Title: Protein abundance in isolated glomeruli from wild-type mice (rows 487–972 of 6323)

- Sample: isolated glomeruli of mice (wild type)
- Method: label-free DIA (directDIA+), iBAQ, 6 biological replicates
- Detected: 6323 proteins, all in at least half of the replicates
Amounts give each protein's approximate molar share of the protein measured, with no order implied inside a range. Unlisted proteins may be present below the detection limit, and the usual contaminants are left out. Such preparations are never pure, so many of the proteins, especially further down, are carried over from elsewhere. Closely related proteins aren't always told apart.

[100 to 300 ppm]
- 0610012G03Rik – RIKEN cDNA 0610012G03 gene
- Abhd14b – Putative protein-lysine deacylase ABHD14B
- Abi1 – Abl interactor 1
- Abi3 – ABI gene family member 3
- Acaa1b – 3-ketoacyl-CoA thiolase B, peroxisomal
- Acadm – Medium-chain specific acyl-CoA dehydrogenase, mitochondrial
- Acat2 – Acetyl-CoA acetyltransferase, cytosolic
- Acot1 – Acyl-coenzyme A thioesterase 1
- Acsm2 – Acyl-coenzyme A synthetase ACSM2, mitochondrial
- Actbl2 – Beta-actin-like protein 2
- Acy3 – N-acyl-aromatic-L-amino acid amidohydrolase (carboxylate-forming)
- Acyp1 – Acylphosphatase-1
- Add1 – Alpha-adducin
- Adh5 – Alcohol dehydrogenase class-3
- Ahcy – Adenosylhomocysteinase
- Ahnak – AHNAK nucleoprotein (desmoyokin)
- Aifm1 – Apoptosis-inducing factor 1, mitochondrial
- Aimp1 – Aminoacyl tRNA synthase complex-interacting multifunctional protein 1
- Aip – AH receptor-interacting protein
- Ak4 – Adenylate kinase 4, mitochondrial
- Akr1b1 – Aldo-keto reductase family 1 member B1
- Alyref – THO complex subunit 4
- Anxa4 – Annexin A4
- Anxa6 – Annexin A6
- Ap2m1 – AP-2 complex subunit mu
- Apoe – Apolipoprotein E
- Arf6 – ADP-ribosylation factor 6
- Arhgdib – Rho GDP-dissociation inhibitor 2
- Arpc1a – Actin-related protein 2/3 complex subunit 1A
- Arpc2 – Actin-related protein 2/3 complex subunit 2
- Arpc3 – Actin-related protein 2/3 complex subunit 3
- Arpin – Arpin
- Arrb1 – Beta-arrestin-1
- Ass1 – Argininosuccinate synthase
- Atp1b3 – Sodium/potassium-transporting ATPase subunit beta-3
- Atp2a3 – Sarcoplasmic/endoplasmic reticulum calcium ATPase 3
- Atp5f1e – ATP synthase F(1) complex subunit epsilon, mitochondrial
- Atp5mk – ATP synthase F(0) complex subunit k, mitochondrial
- Atp6v1b2 – V-type proton ATPase subunit B, brain isoform
- Atp6v1g1 – V-type proton ATPase subunit G 1
- Auh – Methylglutaconyl-CoA hydratase, mitochondrial
- Blvrb – Flavin reductase (NADPH)
- Bola1 – BolA-like protein 1
- Bud31 – Protein BUD31 homolog
- Cacybp – Calcyclin-binding protein
- Calr – Calreticulin
- Cap1 – Adenylyl cyclase-associated protein 1
- Cat – Catalase
- Cavin3 – Caveolae-associated protein 3
- Cbx1 – Chromobox protein homolog 1
- Cbx5 – Chromobox protein homolog 5
- Cct5 – T-complex protein 1 subunit epsilon
- Cct6a – T-complex protein 1 subunit zeta
- Cct8 – T-complex protein 1 subunit theta
- Cd99 – CD99 antigen
- Cdc37 – Hsp90 co-chaperone Cdc37
- Cdc42ep1 – Cdc42 effector protein 1
- Cdc42ep2 – Cdc42 effector protein 2
- Cdc42ep4 – Cdc42 effector protein 4
- Cdc42se2 – CDC42 small effector protein 2
- Cdkn1c – Cyclin-dependent kinase inhibitor 1C
- Ces2g – Carboxylic ester hydrolase
- Cggbp1 – CGG triplet repeat-binding protein 1
- Chchd3 – MICOS complex subunit Mic19
- Chmp1b2 – Charged multivesicular body protein 1B2
- Chmp3 – Charged multivesicular body protein 3
- Chmp5 – Charged multivesicular body protein 5
- Chtop – Chromatin target of PRMT1 protein
- Cirbp – Cold-inducible RNA-binding protein
- Cisd1 – CDGSH iron-sulfur domain-containing protein 1
- Clic3 – Chloride intracellular channel protein 3
- Cltc – Clathrin heavy chain 1
- Clu – Clusterin
- Cmpk2 – UMP-CMP kinase 2, mitochondrial
- Cndp2 – Cytosolic non-specific dipeptidase
- Cnpy2 – Protein canopy homolog 2
- Cnpy4 – Protein canopy homolog 4
- Coa3 – Cytochrome c oxidase assembly factor 3 homolog, mitochondrial
- Col4a2 – Collagen alpha-2(IV) chain
- Col4a3 – Collagen alpha-3(IV) chain
- Col4a4 – Collagen alpha-4(IV) chain
- Col6a1 – Collagen alpha-1(VI) chain
- Col6a2 – Collagen alpha-2(VI) chain
- Cops8 – COP9 signalosome complex subunit 8
- Coro2b – Coronin-2B
- Cox5b – Cytochrome c oxidase subunit 5B, mitochondrial
- Cox7a2 – Cytochrome c oxidase subunit 7A2, mitochondrial
- Cpne1 – Copine-1
- Cpq – Carboxypeptidase Q
- Creb1 – Cyclic AMP-responsive element-binding protein 1
- Crkl – Crk-like protein
- Cryz – Quinone oxidoreductase
- Cs – Citrate synthase, mitochondrial
- Csrp2 – Cysteine and glycine-rich protein 2
- Ctnna1 – Catenin alpha-1
- Ctsd – Cathepsin D
- Ctsz – Cathepsin Z
- Cttn – Src substrate cortactin
- Cuta – Protein CutA
- Cyb5b – Cytochrome b5 type B
- Cycs – Cytochrome c, somatic
- Czib – CXXC motif containing zinc binding protein
- Dazap1 – DAZ-associated protein 1
- Dctn5 – Dynactin subunit 5
- Dctn6 – Dynactin subunit 6
- Ddn – Dendrin
- Ddx17 – Probable ATP-dependent RNA helicase DDX17
- Ddx3x – ATP-dependent RNA helicase DDX3X
- Decr1 – 2,4-dienoyl-CoA reductase [(3E)-enoyl-CoA-producing], mitochondrial
- Dlat – Dihydrolipoyllysine-residue acetyltransferase component of pyruvate dehydrogenase complex, mitochondrial
- Dlg1 – Disks large homolog 1
- Dlst – Dihydrolipoyllysine-residue succinyltransferase component of 2-oxoglutarate dehydrogenase complex, mitochondrial
- Dnaja1 – DnaJ homolog subfamily A member 1
- Dnpep – Aspartyl aminopeptidase
- Dpp4 – Dipeptidyl peptidase 4
- Dpysl3 – Dihydropyrimidinase-related protein 3
- Dr1 – Protein Dr1
- Drap1 – Dr1-associated corepressor
- Dynll2 – Dynein light chain 2, cytoplasmic
- Dysf – Dysferlin
- Ech1 – Delta(3,5)-Delta(2,4)-dienoyl-CoA isomerase, mitochondrial
- Eci1 – Enoyl-CoA delta isomerase 1, mitochondrial
- Ehhadh – Peroxisomal bifunctional enzyme
- Eif1 – Eukaryotic translation initiation factor 1
- Eif1a – Eukaryotic translation initiation factor 1A
- Eif1ax – Eukaryotic translation initiation factor 1A, X-chromosomal
- Eif3d – Eukaryotic translation initiation factor 3 subunit D
- Eif4a3 – Eukaryotic initiation factor 4A-III
- Eif4h – Eukaryotic translation initiation factor 4H
- Elavl1 – ELAV-like protein 1
- Eloc – Elongin-C
- Elof1 – Transcription elongation factor 1 homolog
- Endod1 – Endonuclease domain-containing 1 protein
- Eng – Endoglin
- Enpep – Glutamyl aminopeptidase
- Eny2 – Transcription and mRNA export factor ENY2
- Erp29 – Endoplasmic reticulum resident protein 29
- Ewsr1 – RNA-binding protein EWS
- Fam136a – Protein FAM136A
- Fam162a – Protein FAM162A
- Fbl – rRNA 2'-O-methyltransferase fibrillarin
- Fblim1 – Filamin-binding LIM protein 1
- Fermt2 – Fermitin family homolog 2
- Fgf1 – Fibroblast growth factor 1
- Fgf2 – Fibroblast growth factor 2
- Fh – Fumarate hydratase, mitochondrial
- Fhl1 – Four and a half LIM domains protein 1
- Fkbp2 – Peptidyl-prolyl cis-trans isomerase FKBP2
- Flnb – Filamin-B
- Flot1 – Flotillin-1
- Fnbp1l – Formin-binding protein 1-like
- Fubp3 – Far upstream element (FUSE) binding protein 3
- G3bp1 – Ras GTPase-activating protein-binding protein 1
- Gar1 – H/ACA ribonucleoprotein complex subunit 1
- Gdi1 – Rab GDP dissociation inhibitor alpha
- Glod4 – Glyoxalase domain-containing protein 4
- Glrx – Glutaredoxin-1
- Gnai2 – Guanine nucleotide-binding protein G(i) subunit alpha-2
- Gnas – Guanine nucleotide-binding protein G(s) subunit alpha isoforms XLas
- Gosr2 – Golgi SNAP receptor complex member 2
- Got1 – Aspartate aminotransferase, cytoplasmic
- Got2 – Aspartate aminotransferase, mitochondrial
- Gpd2 – Glycerol-3-phosphate dehydrogenase, mitochondrial
- Gpi – Glucose-6-phosphate isomerase
- Gpx4 – Phospholipid hydroperoxide glutathione peroxidase GPX4
- Grb2 – Growth factor receptor-bound protein 2
- Grcc10 – Protein C10
- Grn – Progranulin
- Gsr – Glutathione reductase, mitochondrial
- Gsta4 – Glutathione S-transferase A4
- Guk1 – Guanylate kinase
- Hadh – Hydroxyacyl-coenzyme A dehydrogenase, mitochondrial
- Hdgf – Hepatoma-derived growth factor
- Hdhd2 – Haloacid dehalogenase-like hydrolase domain-containing protein 2
- Hint2 – Adenosine 5'-monophosphoramidase HINT2
- Hip1r – Huntingtin-interacting protein 1-related protein
- Hmgb2 – High mobility group protein B2
- Hmgb3 – High mobility group protein B3
- Hnrnpa0 – Heterogeneous nuclear ribonucleoprotein A0
- Hnrnph3 – Heterogeneous nuclear ribonucleoprotein H3
- Hnrnpul2 – Heterogeneous nuclear ribonucleoprotein U-like protein 2
- Homer3 – Homer protein homolog 3
- Hras – GTPase HRas
- Hspa12a – Heat shock 70 kDa protein 12A
- Hspa12b – Heat shock 70 kDa protein 12B
- Hyou1 – Hypoxia up-regulated protein 1
- Hypk – Huntingtin-interacting protein K
- Idh3a – Isocitrate dehydrogenase [NAD] subunit alpha, mitochondrial
- Ifitm3 – Interferon-induced transmembrane protein 3
- Igkv5-39 – Immunoglobulin kappa variable 5-39
- Ildr2 – Immunoglobulin-like domain-containing receptor 2
- Iqgap1 – Ras GTPase-activating-like protein IQGAP1
- Itga6 – Integrin alpha-6
- Itga8 – Integrin alpha-8
- Itgav – Integrin alpha-V
- Itgb6 – Integrin beta-6
- Itpa – Inosine triphosphate pyrophosphatase
- Kank2 – KN motif and ankyrin repeat domain-containing protein 2
- Kank4 – KN motif and ankyrin repeat domain-containing protein 4
- Khsrp – Far upstream element-binding protein 2
- Kif5b – Kinesin-1 heavy chain
- Ldhd – Probable D-lactate dehydrogenase, mitochondrial
- Lmo7 – LIM domain only 7
- Lsm4 – U6 snRNA-associated Sm-like protein LSm4
- Luc7l2 – Putative RNA-binding protein Luc7-like 2
- Ly6g2 – Lymphocyte antigen 6 complex, locus G2
- Macroh2a2 – Core histone macro-H2A.2
- Magi2 – Membrane-associated guanylate kinase, WW and PDZ domain-containing protein 2
- Map4 – Microtubule-associated protein 4
- Matr3 – Matrin-3
- Mbnl3 – Muscleblind-like protein 3
- Mfap2 – Microfibrillar-associated protein 2
- Mtatp8 – ATP synthase F(0) complex subunit 8
- Mtfr1l – Mitochondrial fission regulator 1-like
- Mtpn – Myotrophin
- Mustn1 – Musculoskeletal embryonic nuclear protein 1
- Mvp – Major vault protein
- Mydgf – Myeloid-derived growth factor
- Myo1d – Unconventional myosin-Id
- Myo1e – Unconventional myosin-Ie
- Myo6 – Unconventional myosin-VI
- Myof – Myoferlin
- Myzap – Myocardial zonula adherens protein
- Nap1l1 – Nucleosome assembly protein 1-like 1
- Ncl – Nucleolin
- Ndufa12 – NADH dehydrogenase [ubiquinone] 1 alpha subcomplex subunit 12
- Ndufa13 – NADH dehydrogenase [ubiquinone] 1 alpha subcomplex subunit 13
- Ndufb1 – NADH dehydrogenase [ubiquinone] 1 beta subcomplex subunit 1
- Ndufc2 – NADH dehydrogenase [ubiquinone] 1 subunit C2
- Ndufs6 – NADH dehydrogenase [ubiquinone] iron-sulfur protein 6, mitochondrial
- Ndufs7 – NADH dehydrogenase [ubiquinone] iron-sulfur protein 7, mitochondrial
- Ndufv1 – NADH dehydrogenase [ubiquinone] flavoprotein 1, mitochondrial
- Nedd8 – Ubiquitin-like protein NEDD8
- Ngp – Neutrophilic granule protein
- Nipsnap1 – Protein NipSnap homolog 1
- Nit2 – Omega-amidase NIT2
- Nme1 – Nucleoside diphosphate kinase A
- Nmi – N-myc-interactor
- Nop10 – H/ACA ribonucleoprotein complex subunit 3
- Nptn – Neuroplastin
- Nqo2 – Ribosyldihydronicotinamide dehydrogenase [quinone]
- Nsf – Vesicle-fusing ATPase
- Nucb1 – Nucleobindin-1
- Numb – Protein numb homolog
- Ogdh – 2-oxoglutarate dehydrogenase complex component E1
- Oxct1 – Succinyl-CoA:3-ketoacid coenzyme A transferase 1, mitochondrial
- Pa2g4 – Proliferation-associated protein 2G4
- Pabpn1 – Polyadenylate-binding protein 2
- Pacsin2 – Protein kinase C and casein kinase substrate in neurons protein 2
- Pafah1b2 – Platelet-activating factor acetylhydrolase IB subunit alpha2
- Pakap – PALM2-AKAP2 fusion protein
- Palld – Palladin
- Palmd – Palmdelphin
- Pals1 – Protein PALS1
- Pard6b – Partitioning defective 6 homolog beta
- Pcbp2 – Poly(rC)-binding protein 2
- Pcnp – PEST proteolytic signal-containing nuclear protein
- Pdcd10 – Programmed cell death protein 10
- Pdia4 – Protein disulfide-isomerase A4
- Pdlim5 – PDZ and LIM domain protein 5
- Pdzk1 – Na(+)/H(+) exchange regulatory cofactor NHE-RF3
- Pea15 – Astrocytic phosphoprotein PEA-15
- Pecam1 – Platelet endothelial cell adhesion molecule
- Pfdn1 – Prefoldin subunit 1
- Pfdn6 – Prefoldin subunit 6
- Pgd – 6-phosphogluconate dehydrogenase, decarboxylating
- Phb2 – Prohibitin-2
- Phpt1 – 14 kDa phosphohistidine phosphatase
- Plcb3 – 1-phosphatidylinositol 4,5-bisphosphate phosphodiesterase beta-3
- Plec – Plectin
- Plin3 – Perilipin-3
- Plpp3 – Phospholipid phosphatase 3
- Pmm2 – Phosphomannomutase 2
- Ppid – Peptidyl-prolyl cis-trans isomerase D
- Ppih – Peptidyl-prolyl cis-trans isomerase H
- Ppp1r12a – Protein phosphatase 1 regulatory subunit 12A
- Ppp1r7 – Protein phosphatase 1 regulatory subunit 7
- Ppp2r1a – Serine/threonine-protein phosphatase 2A 65 kDa regulatory subunit A alpha isoform
- Prkar1a – cAMP-dependent protein kinase type I-alpha regulatory subunit
- Prkar2a – cAMP-dependent protein kinase type II-alpha regulatory subunit
- Prkca – Protein kinase C alpha type
- Prkcsh – Glucosidase 2 subunit beta
- Psma2 – Proteasome subunit alpha type-2
- Psma6 – Proteasome subunit alpha type-6
- Psmc3 – 26S proteasome regulatory subunit 6A
- Psmc6 – 26S proteasome regulatory subunit 10B
- Psme1 – Proteasome activator complex subunit 1
- Ptbp3 – Polypyrimidine tract-binding protein 3
- Q80X32 – UPF0461 protein C5orf24 homolog
- Rab11b – Ras-related protein Rab-11B
- Rab1b – Ras-related protein Rab-1B
- Rab5c – Ras-related protein Rab-5C
- Rab7a – Ras-related protein Rab-7a
- Rabif – Guanine nucleotide exchange factor MSS4
- Raly – RNA-binding protein Raly
- Rbbp9 – Serine hydrolase RBBP9
- Rbm19 – Probable RNA-binding protein 19
- Rcsd1 – CapZ-interacting protein
- Ren1 – Renin-1
- Rhoc – Rho-related GTP-binding protein RhoC
- Rnh1 – Ribonuclease inhibitor
- Rnps1 – RNA-binding protein with serine-rich domain 1
- Rpe – Ribulose-phosphate 3-epimerase
- Rpl22l1 – Ribosomal protein eL22-like 1
- Rpl23a – Large ribosomal subunit protein uL23
- Rpl3 – Large ribosomal subunit protein uL3
- Rpl39 – Large ribosomal subunit protein eL39
- Rps15 – Small ribosomal subunit protein uS19
- Rps26 – Small ribosomal subunit protein eS26
- Rrp12 – RRP12-like protein
- RtcA – RNA 3'-terminal phosphate cyclase
- Rtcb – RNA-splicing ligase RtcB homolog
- Ruvbl2 – RuvB-like 2
- S100a4 – Protein S100-A4
- S100a8 – Protein S100-A8
- Sarnp – SAP domain-containing ribonucleoprotein
- Sbds – Ribosome maturation protein SBDS
- Scp2 – Sterol carrier protein 2
- Sec22b – Vesicle-trafficking protein SEC22b
- Selenoh – Selenoprotein H
- Sephs1 – Selenide, water dikinase 1
- Septin11 – Septin-11
- Septin4 – Septin-4
- Serpinb1a – Leukocyte elastase inhibitor A
- Set – Protein SET
- Sf3b2 – Splicing factor 3B subunit 2
- Sf3b5 – Splicing factor 3B subunit 5
- Sh3bgrl2 – SH3 domain-binding glutamic acid-rich-like protein 2
- Sh3gl1 – Endophilin-A2
- Sh3glb1 – Endophilin-B1
- Sh3glb2 – Endophilin-B2
- Shank3 – SH3 and multiple ankyrin repeat domains protein 3
- Shmt2 – Serine hydroxymethyltransferase, mitochondrial
- Snap23 – Synaptosomal-associated protein 23
- Sncg – Gamma-synuclein
- Snd1 – Staphylococcal nuclease domain-containing protein 1
- Snrpa – U1 small nuclear ribonucleoprotein A
- Snrpd1 – Small nuclear ribonucleoprotein Sm D1
- Snrpg – Small nuclear ribonucleoprotein G
- Snw1 – SNW domain-containing protein 1
- Snx1 – Sorting nexin-1
- Snx2 – Sorting nexin-2
- Snx5 – Sorting nexin-5
- Snx6 – Sorting nexin-6
- Sorbs1 – Sorbin and SH3 domain-containing protein 1
- Sorbs3 – Vinexin
- Srsf1 – Serine/arginine-rich splicing factor 1
- Srsf2 – Serine/arginine-rich splicing factor 2
- Ssb – Lupus La protein homolog
- Ssbp1 – Single-stranded DNA-binding protein, mitochondrial
- Stip1 – Stress-induced-phosphoprotein 1
- Stx12 – Syntaxin-12
- Stx4 – Syntaxin-4
- Stxbp3 – Syntaxin-binding protein 3
- Sumo2 – Small ubiquitin-related modifier 2
- Susd2 – Sushi domain-containing protein 2
- Syncrip – Heterogeneous nuclear ribonucleoprotein Q
- Tardbp – TAR DNA-binding protein 43
- Tes – Testin
- Thyn1 – Thymocyte nuclear protein 1
- Tkfc – Triokinase/FMN cyclase
- Tmsb4x – Thymosin beta-4
- Tnks1bp1 – 182 kDa tankyrase-1-binding protein
- Tom1l2 – TOM1-like protein 2
- Tpm2 – Tropomyosin beta chain
- Tprkb – EKC/KEOPS complex subunit Tprkb
- Trim28 – Transcription intermediary factor 1-beta
- Trmt112 – Multifunctional methyltransferase subunit TRM112-like protein
- Tsfm – Elongation factor Ts, mitochondrial
- Tuba1c – Tubulin alpha-1C chain
- Tubb6 – Tubulin beta-6 chain
- Tufm – Elongation factor Tu, mitochondrial
- Twf1 – Twinfilin-1
- Txndc12 – Thioredoxin domain-containing protein 12
- U2af1 – Splicing factor U2AF 35 kDa subunit
- U2af1l4 – Splicing factor U2AF 26 kDa subunit
- U2af2 – Splicing factor U2AF 65 kDa subunit
- Ube2d2 – Ubiquitin-conjugating enzyme E2 D2
- Ube2i – SUMO-conjugating enzyme UBC9
- Ube2l3 – Ubiquitin-conjugating enzyme E2 L3
- Ube2n – Ubiquitin-conjugating enzyme E2 N
- Ube2v2 – Ubiquitin-conjugating enzyme E2 variant 2
- Ufc1 – Ubiquitin-fold modifier-conjugating enzyme 1
- Uqcrc2 – Cytochrome b-c1 complex subunit 2, mitochondrial
- Utrn – Utrophin
- Vamp2 – Vesicle-associated membrane protein 2
- Vamp8 – Vesicle-associated membrane protein 8
- Vtn – Vitronectin
- Vwa5a – von Willebrand factor A domain-containing protein 5A
- Wars1 – Tryptophan--tRNA ligase, cytoplasmic
- Wasl – Actin nucleation-promoting factor WASL
- Ywhag – 14-3-3 protein gamma
- Znf22 – Zinc finger protein 22

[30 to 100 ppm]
- Acot13 – Acyl-coenzyme A thioesterase 13
- Add3 – Gamma-adducin
- Akt1s1 – Proline-rich AKT1 substrate 1
- Aldh4a1 – Delta-1-pyrroline-5-carboxylate dehydrogenase, mitochondrial
- Aldh9a1 – 4-trimethylaminobutyraldehyde dehydrogenase
- Ap2s1 – AP-2 complex subunit sigma
- Appl1 – DCC-interacting protein 13-alpha
- As3mt – Arsenite methyltransferase
- Atp5mg – ATP synthase F(0) complex subunit g, mitochondrial
- Atp6v1d – V-type proton ATPase subunit D
- Bola2 – BolA-like protein 2
- Capn2 – Calpain-2 catalytic subunit
- Carhsp1 – Calcium-regulated heat stable protein 1
- Caskin2 – Caskin-2
- Cct2 – T-complex protein 1 subunit beta
- Cct3 – T-complex protein 1 subunit gamma
- Ckap4 – Cytoskeleton-associated protein 4
- Coro7 – Coronin-7
- Cst3 – Cystatin-C
- Dctn3 – Dynactin subunit 3
- Dctn4 – Dynactin subunit 4
- Dhrs4 – Dehydrogenase/reductase SDR family member 4
- Dhx9 – ATP-dependent RNA helicase A
- Dnajc8 – DnaJ homolog subfamily C member 8
- Dtymk – Thymidylate kinase
- Dync1i2 – Cytoplasmic dynein 1 intermediate chain 2
- Eif4a1 – Eukaryotic initiation factor 4A-I
- Eml2 – Echinoderm microtubule-associated protein-like 2
- Epb41l2 – Band 4.1-like protein 2
- Erp44 – Endoplasmic reticulum resident protein 44
- Fech – Ferrochelatase, mitochondrial
- Frg1 – Protein FRG1
- G3bp2 – Ras GTPase-activating protein-binding protein 2
- Glipr2 – Golgi-associated plant pathogenesis-related protein 1
- Hibadh – 3-hydroxyisobutyrate dehydrogenase, mitochondrial
- Impa1 – Inositol monophosphatase 1
- Kctd12 – BTB/POZ domain-containing protein KCTD12
- Khdrbs3 – KH domain-containing, RNA-binding, signal transduction-associated protein 3
- Lsm7 – U6 snRNA-associated Sm-like protein LSm7
- Mapk3 – Mitogen-activated protein kinase 3
- Mapre3 – Microtubule-associated protein RP/EB family member 3
- Msi2 – RNA-binding protein Musashi homolog 2
- Myef2 – Myelin expression factor 2
- Napg – Gamma-soluble NSF attachment protein
- Ndufb6 – NADH dehydrogenase [ubiquinone] 1 beta subcomplex subunit 6
- Ndufb7 – NADH dehydrogenase [ubiquinone] 1 beta subcomplex subunit 7
- Ndufv2 – NADH dehydrogenase [ubiquinone] flavoprotein 2, mitochondrial
- Nhp2 – H/ACA ribonucleoprotein complex subunit 2
- Nnt – NAD(P) transhydrogenase, mitochondrial
- Nsfl1c – NSFL1 cofactor p47
- Nt5e – 5'-nucleotidase
- Nudt19 – Acyl-coenzyme A diphosphatase NUDT19
- Nudt5 – ADP-sugar pyrophosphatase
- Pak2 – Serine/threonine-protein kinase PAK 2
- Pdlim1 – PDZ and LIM domain protein 1
- Pgrmc2 – Membrane-associated progesterone receptor component 2
- Pi16 – Peptidase inhibitor 16
- Pip4k2a – Phosphatidylinositol 5-phosphate 4-kinase type-2 alpha
- Pnpo – Pyridoxine-5'-phosphate oxidase
- Polr2l – DNA-directed RNA polymerases I, II, and III subunit RPABC5
- Praf2 – PRA1 family protein 2
- Pycr3 – Pyrroline-5-carboxylate reductase 3
- Rab1a – Ras-related protein Rab-1A
- Rad21 – Double-strand-break repair protein rad21 homolog
- Rae1 – mRNA export factor
- Rai14 – Ankycorbin
- Rbm14 – RNA-binding protein 14
- Rbm39 – RNA-binding protein 39
- Rbms1 – RNA-binding motif, single-stranded-interacting protein 1
- Rbpms – RNA-binding protein with multiple splicing
- Rhob – Rho-related GTP-binding protein RhoB
- Rpl15 – Large ribosomal subunit protein eL15
- Rplp0 – Large ribosomal subunit protein uL10
- Rps27l – Small ribosomal subunit protein eS27-like
- Rras2 – Ras-related protein R-Ras2
- Ruvbl1 – RuvB-like 1
- Sdha – Succinate dehydrogenase [ubiquinone] flavoprotein subunit, mitochondrial
- Sf1 – Splicing factor 1
- Sfxn3 – Sideroflexin-3
- Snrpa1 – U2 small nuclear ribonucleoprotein A'
- Snta1 – Alpha-1-syntrophin
- Srp14 – Signal recognition particle 14 kDa protein
- Stmn1 – Stathmin
- Tjp2 – Tight junction protein 2
- Tom1 – Target of Myb1 membrane trafficking protein
- Top1 – DNA topoisomerase 1
- Trip6 – Thyroid receptor-interacting protein 6
- Uba1 – Ubiquitin-like modifier-activating enzyme 1
- Ubqln1 – Ubiquilin-1
- Uqcr11 – Cytochrome b-c1 complex subunit 10
- Usp5 – Ubiquitin carboxyl-terminal hydrolase 5
- Vps28 – Vacuolar protein sorting-associated protein 28 homolog
- Yap1 – Transcriptional coactivator YAP1